**PC 17:0_22:5**

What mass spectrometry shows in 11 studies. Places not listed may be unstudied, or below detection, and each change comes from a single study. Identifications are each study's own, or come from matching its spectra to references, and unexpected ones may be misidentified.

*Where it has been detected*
liver (Mus musculus)  2 studies
skeletal muscle (Danio rerio)  1 study
whole body (Haemonchus contortus)  1 study
dried blood spots (Homo sapiens)  1 study
blood serum (Homo sapiens)  1 study
MCF-7 cells (Homo sapiens)  1 study
T-47D cells (Homo sapiens)  1 study
A549 cells (Homo sapiens)  1 study
heart (Mus musculus)  1 study
cultured cells (Mycoplasma mycoides)  1 study
spleen (Myotis lucifugus)  1 study
spleen (Myotis lucifugus with Pseudogymnoascus destructans)  1 study
white adipose tissue (Myotis lucifugus)  1 study

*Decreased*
diabetes vs non-diabetic controls — dried blood spots from older men — 1.6x (n=5)